WFDC2, WAP four-disulfide core domain protein 2 in Homo sapiens

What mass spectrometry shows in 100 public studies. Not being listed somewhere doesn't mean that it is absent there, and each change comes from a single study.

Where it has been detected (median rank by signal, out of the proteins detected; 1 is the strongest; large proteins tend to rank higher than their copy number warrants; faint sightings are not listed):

urine [#36 of 810 (12 studies, middle half 25 to 130)]
amniotic fluid [#99 of 1800 (1 study)]
municipal wastewater influent (microbial community with Homo sapiens) [#250 of 9000 (1 study)]
uterine fluid [#140 of 2400 (1 study)]
tear fluid and conjunctival cells [#120 of 1100 (1 study)]
semen [#140 of 1300 (2 studies, 21 to 260)]
sputum [#150 of 1400 (4 studies, 70 to 340)]
nasal secretions [#160 of 1400 (1 study)]
seminal plasma [#120 of 460 (2 studies, 30 to 220)]
saliva [#180 of 770 (11 studies, middle half 90 to 210)]
endometrium [#410 of 4000 (1 study)]
feces [#170 of 610 (1 study)]
thyroid [#550 of 2000 (2 studies, 310 to 780)]
tear fluid [#630 of 2700 (6 studies, 200 to 1300)]
aqueous humor [#400 of 940 (4 studies, 150 to 520)]
seminal vesicle [#580 of 1800 (1 study)]
vitreous humor [#340 of 610 (2 studies, 300 to 390)]
cerebrospinal fluid [#460 of 890 (6 studies, 190 to 770)]
germinal vesicle oocytes [#1500 of 6000 (1 study)]
sweat [#600 of 920 (2 studies, 580 to 620)]
nasal epithelium ALI culture [#1400 of 4300 (1 study)]
air-liquid interface bronchial epithelial cultures (Homo sapiens with Rhinovirus C) [#960 of 1900 (1 study)]
OVCAR-3 cells [#1100 of 2100 (1 study)]
2-cell embryo [#1900 of 6100 (1 study)]
ovarian tumor [#2100 of 7300 (3 studies, 1300 to 3100)]
tumor [#2100 of 6200 (1 study)]
prostate [#1400 of 2500 (1 study)]
sperm [#1600 of 3200 (4 studies, 880 to 2300)]
colorectal tumor [#3000 of 10000 (1 study)]
alveolar type 2 epithelial cells [#1500 of 2600 (1 study)]
EBC-1 cells [#2200 of 5000 (2 studies, 990 to 3500)]
colon mucosa [#1900 of 3300 (1 study)]
nasal epithelium ALI culture (Homo sapiens with Severe acute respiratory syndrome coronavirus 2) [#2200 of 4300 (1 study)]
honeycomb cyst airway [#2300 of 3500 (1 study)]
breast [#4100 of 7300 (1 study)]
luminal progenitor cells [#3700 of 5800 (1 study)]
embryonic stem cells [#4500 of 7200 (1 study)]
HT-29 cells [#5300 of 9400 (2 studies, 4600 to 6100)]
JJN-3 cells [#5100 of 8400 (1 study)]

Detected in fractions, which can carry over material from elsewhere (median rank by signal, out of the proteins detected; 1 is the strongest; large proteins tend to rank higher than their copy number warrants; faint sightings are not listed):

urine, light chain extract [#13 of 160 (1 study)]
Man-13 embryonic stem cells, culture medium [#70 of 2300 (1 study)]
SW480 cells, culture medium [#170 of 5100 (1 study)]
amniotic fluid, depleted of abundant proteins (Homo sapiens with Human cytomegalovirus) [#86 of 960 (1 study)]
HBEC3-KT cells, culture medium [#130 of 460 (1 study)]
HCC4011 cells, culture medium [#190 of 850 (1 study)]
HCC4006 cells, culture medium [#220 of 850 (1 study)]
pancreatic ductal adenocarcinoma cells, secretome [#450 of 3100 (1 study)]
HaCaT cells, culture medium [#260 of 980 (2 studies, 160 to 350)]
bronchoalveolar lavage fluid, depleted of abundant proteins [#400 of 1700 (1 study)]
colorectal cancer organoids, culture medium [#600 of 3700 (1 study)]

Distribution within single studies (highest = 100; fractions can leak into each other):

HCC1569 cells 100, HCC70 cells 41, HCC1187 cells 21, HCC1937 cells 16, down to SK-BR-3 cells 2
SUM149PT cells 100, BT-20 cells 11, CAL-51 cells 9, HCC38 cells 5, down to MCF7 cells 2

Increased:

embryoid body differentiation vs undifferentiated stem cells, in embryoid bodies differentiated from human HS980 embryonic stem cells vs human HS980 embryonic stem cells: 1.5-fold (n=3)
day 4 of differentiation vs day 0 iPSCs, in human Ff-I01 iPSCs differentiated into hepatocyte-like cells in 2D culture: 28-fold (n=2)
day 7 of differentiation vs day 0 iPSCs, in human Ff-I01 iPSCs differentiated into hepatocyte-like cells in 2D culture: 29-fold (n=3)
day 9 of differentiation vs day 0 iPSCs, in human Ff-I01 iPSCs differentiated into hepatocyte-like cells in 2D culture: 7-fold (n=3)
day 17 of differentiation vs day 0 iPSCs, in human Ff-I01 iPSCs differentiated into hepatocyte-like cells in 2D culture: 1.9-fold (n=2)
day 21 of differentiation vs day 0 iPSCs, in human Ff-I01 iPSCs differentiated into hepatocyte-like cells in 2D culture: 2.5-fold (n=3)
idiopathic pulmonary fibrosis vs non-ILD control, in soluble protein fraction of human lung tissue: 45-fold (n=5)
primary ciliary dyskinesia vs cystic fibrosis before therapy, in sputum of adults and adolescents: 2.1-fold (n=29)
ELX/TEZ/IVA treatment vs baseline before treatment, in sputum of people with cystic fibrosis: 1.6-fold (n=23)

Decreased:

colorectal cancer vs adenoma, in colorectal carcinoma tissue vs colorectal adenoma tissue: 5.6-fold (n=30)
squamous cell carcinoma vs adenocarcinoma, in early-stage non-small cell lung cancer tumours: 2.4-fold (n=32)
large cell carcinoma vs adenocarcinoma, in early-stage non-small cell lung cancer tumours: 2.1-fold (n=22)
ONECUT2 induction with doxycycline vs uninduced, in human NCI-H510 small cell lung cancer cells with doxycycline-inducible ONECUT2: 4.9-fold (n=4)
day 59 duct-like organoids vs day 13 pancreatic progenitors, in pancreatic cells differentiated in vitro from human embryonic stem cell line HUES8: 1.4-fold (n=3)

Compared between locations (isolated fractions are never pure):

hiPS cells vs HEK293 cells, both carrying inducible KRAB-dCas9, in Homo sapiens: quantified only in inducible CRISPRi hiPSC (n=3)